Title: Sus scrofa MRPL46 (mitochondrial ribosomal protein L46) [ENSSSCP00000005486]

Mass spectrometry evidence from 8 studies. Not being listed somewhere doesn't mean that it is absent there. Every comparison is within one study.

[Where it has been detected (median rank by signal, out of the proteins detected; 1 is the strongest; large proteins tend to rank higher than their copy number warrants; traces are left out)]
• left ventricle — #1600 of 5000 (1 study)
• anterior pituitary cells — #2000 of 6400 (1 study)
• pancreatic ductal organoids — #2300 of 8300 (1 study)
• right ventricle — #1800 of 5000 (1 study)
• cecum — #1700 of 3500 (1 study)
• left atrium — #2200 of 5200 (1 study)
• right atrium — #2200 of 5200 (1 study)
• pancreas — #3100 of 6500 (2 studies, 2300 to 3900)
• longissimus dorsi muscle — #3100 of 5100 (1 study)
• liver — #3400 of 5600 (1 study)

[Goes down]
• 6 months vs 0 months old, large-body Lijiang pigs [longissimus dorsi muscle of large-body Lijiang pigs]: 2.4x (n=3)
• 6 months vs 0 months old, small-body Lijiang pigs [longissimus dorsi muscle of small-body Lijiang pigs]: 3.6x (n=3)